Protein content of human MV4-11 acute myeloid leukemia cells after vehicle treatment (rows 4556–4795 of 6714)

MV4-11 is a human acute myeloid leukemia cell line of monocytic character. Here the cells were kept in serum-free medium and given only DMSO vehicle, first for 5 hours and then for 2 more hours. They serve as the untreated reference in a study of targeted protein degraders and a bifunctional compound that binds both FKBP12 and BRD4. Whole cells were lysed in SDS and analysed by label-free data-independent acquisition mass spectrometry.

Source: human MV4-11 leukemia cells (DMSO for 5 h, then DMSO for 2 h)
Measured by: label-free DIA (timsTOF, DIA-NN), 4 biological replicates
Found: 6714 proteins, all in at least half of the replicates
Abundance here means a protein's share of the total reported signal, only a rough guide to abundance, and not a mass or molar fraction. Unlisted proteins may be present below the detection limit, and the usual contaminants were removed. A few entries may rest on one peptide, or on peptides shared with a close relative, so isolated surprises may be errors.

SWI/SNF-related matrix-associated actin-dependent regulator of chromatin subfamily D member 1 (SMARCD1) — 21 ppm
Lipid droplet assembly factor 1 (LDAF1) — 21 ppm
GATOR2 complex protein MIOS (MIOS) — 21 ppm
UDP-N-acetylglucosamine transferase subunit ALG13 (ALG13) — 21 ppm
Proton-coupled zinc antiporter SLC30A9, mitochondrial (SLC30A9) — 21 ppm
Thromboxane-A synthase (TBXAS1) — 21 ppm
Protein zwilch homolog (ZWILCH) — 21 ppm
Adenylate cyclase type 7 (ADCY7) — 21 ppm
Allergin-1 (MILR1) — 21 ppm
Friend leukemia integration 1 transcription factor (FLI1) — 21 ppm
Zinc finger TRAF-type-containing protein 1 (ZFTRAF1) — 21 ppm
TOX high mobility group box family member 4 (TOX4) — 21 ppm
Peptide deformylase, mitochondrial (PDF) — 21 ppm
Dual specificity protein kinase TTK (TTK) — 21 ppm
Glutamate--cysteine ligase catalytic subunit (GCLC) — 21 ppm
Vesicle transport through interaction with t-SNAREs homolog 1A (VTI1A) — 21 ppm
Branched-chain-amino-acid aminotransferase, cytosolic (BCAT1) — 21 ppm
GTPase Era, mitochondrial (ERAL1) — 21 ppm
Probable ATP-dependent RNA helicase DDX28 (DDX28) — 21 ppm
Kinetochore protein Nuf2 (NUF2) — 21 ppm
Ras GTPase-activating protein 1 (RASA1) — 21 ppm
DnaJ homolog subfamily B member 12 (DNAJB12) — 21 ppm
Adenylate cyclase type 9 (ADCY9) — 21 ppm
Serine/Arginine-related protein 53 (RSRC1) — 21 ppm
Dynactin subunit 6 (DCTN6) — 21 ppm
Origin recognition complex subunit 4 (ORC4) — 21 ppm
Stromal cell-derived factor 2-like protein 1 (SDF2L1) — 21 ppm
Protein mono-ADP-ribosyltransferase PARP4 (PARP4) — 21 ppm
DNA-directed RNA polymerase I subunit RPA43 (POLR1F) — 21 ppm
E3 ubiquitin-protein ligase RNF185 (RNF185) — 21 ppm
Pre-mRNA-splicing factor SYF2 (SYF2) — 21 ppm
Deoxynucleotidyltransferase terminal-interacting protein 1 (DNTTIP1) — 21 ppm
Sorting nexin-11 (SNX11) — 21 ppm
Transmembrane protein 128 (TMEM128) — 21 ppm
Ribosomal protein S6 kinase beta-1 (RPS6KB1) — 21 ppm
TBC1 domain family member 2B (TBC1D2B) — 21 ppm
Probable ATP-dependent RNA helicase DHX35 (DHX35) — 21 ppm
Very long chain fatty acid elongase 1 (ELOVL1) — 21 ppm
Histone-lysine N-methyltransferase NSD2 (NSD2) — 21 ppm
Ras and Rab interactor 1 (RIN1) — 21 ppm
Merlin (NF2) — 21 ppm
mRNA (2'-O-methyladenosine-N(6)-)-methyltransferase (PCIF1) — 21 ppm
Integrator complex subunit 4 (INTS4) — 21 ppm
Abscission/NoCut checkpoint regulator (ZFYVE19) — 21 ppm
Peptidyl-prolyl cis-trans isomerase-like 3 (PPIL3) — 21 ppm
Zinc finger protein 768 (ZNF768) — 21 ppm
Isobutyryl-CoA dehydrogenase, mitochondrial (ACAD8) — 21 ppm
Myeloid cell nuclear differentiation antigen (MNDA) — 21 ppm
Rho GTPase-activating protein 27 (ARHGAP27) — 21 ppm
Cleavage and polyadenylation specificity factor subunit 4 (CPSF4) — 21 ppm
Myeloid differentiation primary response protein MyD88 (MYD88) — 21 ppm
E3 ubiquitin-protein transferase RMND5A (RMND5A) — 21 ppm
Golgi to ER traffic protein 4 homolog (GET4) — 21 ppm
Probable RNA-binding protein 19 (RBM19) — 21 ppm
Medium-chain acyl-CoA ligase ACSF2, mitochondrial (ACSF2) — 21 ppm
P2X purinoceptor 1 (P2RX1) — 21 ppm
Macrophage-expressed gene 1 protein (MPEG1) — 21 ppm
ESF1 homolog (ESF1) — 21 ppm
Mpv17-like protein 2 (MPV17L2) — 21 ppm
Transient receptor potential cation channel subfamily M member 2 (TRPM2) — 21 ppm
DENN domain-containing protein 11 (DENND11) — 21 ppm
WW domain-containing adapter protein with coiled-coil (WAC) — 21 ppm
EH domain-binding protein 1 (EHBP1) — 21 ppm
Neuronal calcium sensor 1 (NCS1) — 21 ppm
Tetratricopeptide repeat protein 19, mitochondrial (TTC19) — 21 ppm
Armadillo repeat-containing protein 5 (ARMC5) — 21 ppm
NEDD4 family-interacting protein 1 (NDFIP1) — 21 ppm
DmX-like protein 2 (DMXL2) — 21 ppm
Lathosterol oxidase (SC5D) — 21 ppm
Beta-1,3-galactosyltransferase 9 (B3GALT9) — 21 ppm, found in 3 of 4
Mitochondrial import inner membrane translocase subunit Tim21 (TIMM21) — 21 ppm
Protein kinase C iota type (PRKCI) — 21 ppm
CMP-N-acetylneuraminate-beta-galactosamide-alpha-2,3-sialyltransferase 4 (ST3GAL4) — 21 ppm
E3 ubiquitin-protein ligase ARIH1 (ARIH1) — 21 ppm
Pantothenate kinase 2, mitochondrial (PANK2) — 21 ppm
Peroxisomal membrane protein 2 (PXMP2) — 21 ppm
Retinoic acid-induced protein 1 (RAI1) — 21 ppm
Vacuolar protein sorting-associated protein 37B (VPS37B) — 21 ppm
Glutamyl-tRNA(Gln) amidotransferase subunit A, mitochondrial (QRSL1) — 21 ppm
Myotubularin-related protein 10 (MTMR10) — 21 ppm
Sterile alpha motif domain-containing protein 1 (SAMD1) — 21 ppm
Vacuolar protein sorting-associated protein 8 homolog (VPS8) — 21 ppm
Ferrochelatase, mitochondrial (FECH) — 21 ppm
Cytochrome c oxidase assembly protein COX19 (COX19) — 21 ppm
Phospholipase B-like 1 (PLBD1) — 20 ppm
Inositol polyphosphate-4-phosphatase type I A (INPP4A) — 20 ppm
Volume-regulated anion channel subunit LRRC8A (LRRC8A) — 20 ppm
BAR/IMD domain-containing adapter protein 2 (BAIAP2) — 20 ppm
Serine/threonine-protein kinase Sgk3 (SGK3) — 20 ppm
Protein MMS22-like (MMS22L) — 20 ppm
Protocadherin gamma-B7 (PCDHGB7) — 20 ppm, found in 3 of 4
Small ribosomal subunit protein uS10m (MRPS10) — 20 ppm
EPM2A-interacting protein 1 (EPM2AIP1) — 20 ppm
PHD finger protein 10 (PHF10) — 20 ppm
Formylglycine-generating enzyme (SUMF1) — 20 ppm
Replication termination factor 2 (RTF2) — 20 ppm
Aldo-keto reductase family 1 member B15 (AKR1B15/AKR1B10) — 20 ppm
MHC class II regulatory factor RFX1 (RFX1) — 20 ppm
Protein S100-A9 (S100A9) — 20 ppm
YTH domain-containing family protein 2 (YTHDF2) — 20 ppm
Histone deacetylase 5 (HDAC5) — 20 ppm
RNA polymerase-associated protein LEO1 (LEO1) — 20 ppm
Cytochrome c oxidase subunit 7B, mitochondrial (COX7B) — 20 ppm
Enhancer of filamentation 1 (NEDD9) — 20 ppm
Inositol hexakisphosphate kinase 1 (IP6K1) — 20 ppm
Nuclear valosin-containing protein-like (NVL) — 20 ppm
Synaptotagmin-like protein 1 (SYTL1) — 20 ppm
Sideroflexin-2 (SFXN2) — 20 ppm
Protein FAM76B (FAM76B) — 20 ppm
Serine/threonine-protein kinase SMG1 (SMG1) — 20 ppm
PIN2/TERF1-interacting telomerase inhibitor 1 (PINX1) — 20 ppm
Nuclear transcription factor Y subunit beta (NFYB) — 20 ppm
Protein THEMIS2 (THEMIS2) — 20 ppm
Prefoldin subunit 4 (PFDN4) — 20 ppm
TRAF-type zinc finger domain-containing protein 1 (TRAFD1) — 20 ppm
Rap1 GTPase-activating protein 2 (RAP1GAP2) — 20 ppm
Cytochrome c oxidase assembly factor 7 (COA7) — 20 ppm
Serine/threonine-protein kinase TAO2 (TAOK2) — 20 ppm
Alpha-N-acetylglucosaminidase (NAGLU) — 20 ppm
Chromodomain Y-like protein (CDYL) — 20 ppm
Glycosaminoglycan xylosylkinase (FAM20B) — 20 ppm
Ubiquinone biosynthesis protein COQ4 homolog, mitochondrial (COQ4) — 20 ppm
Exopolyphosphatase PRUNE1 (PRUNE1) — 20 ppm
Calcium uptake protein 1, mitochondrial (MICU1) — 20 ppm
Prostaglandin E2 receptor EP4 subtype (PTGER4) — 20 ppm
tRNA (32-2'-O)-methyltransferase regulator THADA (THADA) — 20 ppm
MORF4 family-associated protein 1 (MRFAP1) — 20 ppm
TAF6-like RNA polymerase II p300/CBP-associated factor-associated factor 65 kDa subunit 6L (TAF6L) — 20 ppm
Gamma-enolase (ENO2) — 20 ppm
Rap guanine nucleotide exchange factor 6 (RAPGEF6) — 20 ppm
Mitochondrial antiviral-signaling protein (MAVS) — 20 ppm
RNA-binding protein 7 (RBM7) — 20 ppm
Cullin-7 (CUL7) — 20 ppm
Integrator complex assembly factor WDR73 (WDR73) — 20 ppm
E3 ubiquitin-protein ligase makorin-2 (MKRN2) — 20 ppm
HEAT repeat-containing protein 6 (HEATR6) — 20 ppm
Mitochondrial import inner membrane translocase subunit Tim17-A (TIMM17A) — 20 ppm
Protein odr-4 homolog (ODR4) — 20 ppm
Golgi phosphoprotein 3-like (GOLPH3L) — 20 ppm
CCAAT/enhancer-binding protein beta (CEBPB) — 20 ppm
Peroxisomal membrane protein 4 (PXMP4) — 20 ppm
Thiamine-triphosphatase (THTPA) — 20 ppm
Dysbindin (DTNBP1) — 20 ppm
Exostosin-like 2 (EXTL2) — 20 ppm
PHD and RING finger domain-containing protein 1 (PHRF1) — 20 ppm
Tumor protein p63-regulated gene 1-like protein (TPRG1L) — 20 ppm
Coiled-coil domain-containing protein 33 (CCDC33) — 20 ppm, found in 2 of 4
Serine/threonine-protein kinase Chk1 (CHEK1) — 20 ppm
C-myc promoter-binding protein (DENND4A) — 20 ppm
Formin-binding protein 4 (FNBP4) — 20 ppm
Urokinase-type plasminogen activator (PLAU) — 20 ppm
E3 SUMO-protein ligase PIAS4 (PIAS4) — 20 ppm
Mannosyl-oligosaccharide 1,2-alpha-mannosidase IB (MAN1A2) — 20 ppm
CYFIP-related Rac1 interactor A (CYRIA) — 20 ppm
Golgin subfamily A member 8T (GOLGA8T) — 20 ppm, found in 3 of 4
AF4/FMR2 family member 1 (AFF1) — 20 ppm
Kelch domain-containing protein 4 (KLHDC4) — 20 ppm
YTH domain-containing family protein 1 (YTHDF1) — 20 ppm
Peroxisomal ATPase PEX6 (PEX6) — 20 ppm
Zinc finger protein 830 (ZNF830) — 20 ppm
DnaJ homolog subfamily C member 16 (DNAJC16) — 20 ppm
Divergent protein kinase domain 2A (DIPK2A) — 20 ppm
LIM domain kinase 1 (LIMK1) — 20 ppm
Copine-8 (CPNE8) — 20 ppm
Leukocyte immunoglobulin-like receptor subfamily B member 1 (LILRB1) — 20 ppm
Zinc finger protein 618 (ZNF618) — 20 ppm
Disintegrin and metalloproteinase domain-containing protein 17 (ADAM17) — 20 ppm
Uncharacterized protein C5orf47 (C5orf47) — 20 ppm, found in 3 of 4
tRNA-dihydrouridine(16/17) synthase [NAD(P)(+)]-like (DUS1L) — 20 ppm
Protein YIF1A (YIF1A) — 20 ppm
Guanine nucleotide exchange factor C9orf72 (C9orf72) — 20 ppm
3-hydroxyanthranilate 3,4-dioxygenase (HAAO) — 20 ppm
Cytoplasmic FMR1-interacting protein 2 (CYFIP2) — 20 ppm
Ras-related protein Rab-39A (RAB39A) — 20 ppm
Guanidino acid hydrolase, mitochondrial (AGMAT) — 20 ppm
Protein FAM98C (FAM98C) — 20 ppm
Protein BRICK1 (BRK1) — 20 ppm
ATPase family gene 2 protein homolog B (AFG2B) — 19 ppm
Sphingomyelin phosphodiesterase (SMPD1) — 19 ppm
tRNA (cytosine(72)-C(5))-methyltransferase NSUN6 (NSUN6) — 19 ppm
NADH dehydrogenase [ubiquinone] 1 alpha subcomplex assembly factor 4 (NDUFAF4) — 19 ppm
Nucleoside diphosphate kinase homolog 7 (NME7) — 19 ppm
BLOC-2 complex member HPS5 (HPS5) — 19 ppm
Interleukin-3 receptor subunit alpha (IL3RA) — 19 ppm
Tudor domain-containing protein 7 (TDRD7) — 19 ppm
Gasdermin-E (GSDME) — 19 ppm
E3 ubiquitin-protein ligase RAD18 (RAD18) — 19 ppm
WD repeat, SAM and U-box domain-containing protein 1 (WDSUB1) — 19 ppm
Acetyl-coenzyme A transporter 1 (SLC33A1) — 19 ppm
Nuclear receptor 2C2-associated protein (NR2C2AP) — 19 ppm
Zinc finger protein 254 (ZNF254) — 19 ppm
Solute carrier family 25 member 33 (SLC25A33) — 19 ppm
AFG1-like ATPase (AFG1L) — 19 ppm
WD repeat domain phosphoinositide-interacting protein 2 (WIPI2) — 19 ppm
Serine/threonine-protein kinase 38-like (STK38L) — 19 ppm
Desmoplakin (DSP) — 19 ppm, found in 3 of 4
ICOS ligand (ICOSLG) — 19 ppm
Adhesion G protein-coupled receptor E2 (ADGRE2) — 19 ppm
Tapasin-related protein (TAPBPL) — 19 ppm
Tryptophan--tRNA ligase, mitochondrial (WARS2) — 19 ppm
F-box/LRR-repeat protein 18 (FBXL18) — 19 ppm
DISP complex protein LRCH3 (LRCH3) — 19 ppm
Leukocyte receptor cluster member 9 (LENG9) — 19 ppm
Centrosomal protein of 131 kDa (CEP131) — 19 ppm
Chromosome transmission fidelity protein 8 homolog (CHTF8) — 19 ppm
Signal peptidase complex subunit 1 (SPCS1) — 19 ppm
Iron-sulfur cluster assembly 1 homolog, mitochondrial (ISCA1) — 19 ppm
Synaptic vesicle membrane protein VAT-1 homolog-like (VAT1L) — 19 ppm
TELO2-interacting protein 1 homolog (TTI1) — 19 ppm
THAP domain-containing protein 11 (THAP11) — 19 ppm
Heme A synthase COX15 (COX15) — 19 ppm
Protein arginine N-methyltransferase 3 (PRMT3) — 19 ppm
Bax inhibitor 1 (TMBIM6) — 19 ppm
Nucleolar MIF4G domain-containing protein 1 (NOM1) — 19 ppm
Protein IMPACT (IMPACT) — 19 ppm
BET1 homolog (BET1) — 19 ppm
HAUS augmin-like complex subunit 3 (HAUS3) — 19 ppm
Lymphocyte antigen 75 (LY75) — 19 ppm
CXXC-type zinc finger protein 1 (CXXC1) — 19 ppm
Chromatin-remodeling ATPase INO80 (INO80) — 19 ppm
REST corepressor 3 (RCOR3) — 19 ppm
Delta(14)-sterol reductase TM7SF2 (TM7SF2) — 19 ppm
DNA repair protein RAD51 homolog 3 (RAD51C) — 19 ppm
ELKS/Rab6-interacting/CAST family member 1 (ERC1) — 19 ppm
HAUS augmin-like complex subunit 8 (HAUS8) — 19 ppm
BAG family molecular chaperone regulator 2 (BAG2) — 19 ppm
N-acetyltransferase ESCO2 (ESCO2) — 19 ppm
Disks large-associated protein 4 (DLGAP4) — 19 ppm
Pyrin (MEFV) — 19 ppm
Nuclear factor of activated T-cells, cytoplasmic 1 (NFATC1) — 19 ppm
Steroid hormone receptor ERR1 (ESRRA) — 19 ppm
DNA repair endonuclease XPF (ERCC4) — 19 ppm
Probable phospholipid-transporting ATPase IIB (ATP9B) — 19 ppm
Nuclear prelamin A recognition factor (NARF) — 19 ppm
Protein arginine N-methyltransferase 7 (PRMT7) — 19 ppm
Threonine synthase-like 1 (THNSL1) — 19 ppm
Brefeldin A-inhibited guanine nucleotide-exchange protein 2 (ARFGEF2) — 19 ppm
BLOC-1-related complex subunit 6 (BORCS6) — 19 ppm
N-alpha-acetyltransferase 80 (NAA80) — 19 ppm
Inhibitor of nuclear factor kappa-B kinase subunit alpha (CHUK) — 19 ppm